**C1QTNF1 (Complement C1q tumor necrosis factor-related protein 1), Homo sapiens**

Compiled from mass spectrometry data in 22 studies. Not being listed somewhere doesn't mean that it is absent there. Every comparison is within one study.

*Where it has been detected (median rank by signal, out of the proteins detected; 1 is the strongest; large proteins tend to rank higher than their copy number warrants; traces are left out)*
* breast milk [#300 of 460 (1 study)]
* tear fluid [#880 of 2100 (4 studies, 800 to 970)]
* outer annulus fibrosus [#850 of 1500 (1 study)]
* semen [#1100 of 1800 (1 study)]
* thoracic aorta [#3800 of 6800 (1 study)]
* cholangiocytes [#4000 of 7500 (1 study)]
* granulosa cells [#3500 of 5700 (1 study)]
* pericytes [#4100 of 6500 (1 study)]
* hepatic stellate cells [#4200 of 6400 (1 study)]
* pericytes (Homo sapiens with Human immunodeficiency virus 1 with Severe acute respiratory syndrome coronavirus 2) [#4200 of 6500 (1 study)]
* pericytes (Homo sapiens with Severe acute respiratory syndrome coronavirus 2) [#4400 of 6500 (1 study)]

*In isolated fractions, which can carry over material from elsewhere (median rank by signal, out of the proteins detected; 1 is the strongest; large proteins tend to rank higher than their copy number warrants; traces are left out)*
* keratinocytes, culture medium [#250 of 1200 (1 study)]

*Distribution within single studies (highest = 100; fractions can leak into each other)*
* NCI-H23 cells culture medium 100, NCI-H1975 cells culture medium 28, NCI-H1437 cells culture medium 13

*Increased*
* adipogenic differentiation (14 days) vs undifferentiated, in human bone marrow-derived mesenchymal stromal cells expanded in culture: 15-fold (n=5)
* differentiated glioma cells vs glioma stem-like cells, in conditioned medium of patient-derived human glioblastoma cell lines MGG4, MGG6 and MGG8: quantified only in differentiated cells (n=3)
* IL-1β priming vs unprimed, in conditioned medium of placenta-derived mesenchymal stromal cells from human donors: 6.3-fold (n=3)
* differentiation for 10 days vs undifferentiated, wild type, in human SH-SY5Y neuroblastoma cells: quantified only in WT differentiated 10 (n=3)
* temozolomide for 13 days vs untreated, in human U251 glioblastoma cells under continuous temozolomide treatment: 1.6-fold (n=5)
* reconditioning with whole blood vs decellularized, in tissue-engineered human veins: 2.1-fold (n=15)

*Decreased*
* iPSC 201B7 vs parental dermal fibroblasts, in human induced pluripotent stem cells 201B7 vs human dermal fibroblasts HDF1388 in culture: quantified only in Fibroblasts (n=3)
* 10 µM TBBPA vs DMSO (4 days), in in vitro differentiated human SGBS adipocytes: quantified only in DMSO 4 days (n=4)
* 10 µM TBBPS vs DMSO (4 days), in in vitro differentiated human SGBS adipocytes: quantified only in DMSO 4 days (n=4)
* rosiglitazone vs DMSO (8 days), in in vitro differentiated human SGBS adipocytes: 2.8-fold (n=3)
* temozolomide for 6 days vs untreated, in human U251 glioblastoma cells under continuous temozolomide treatment: 1.6-fold (n=5)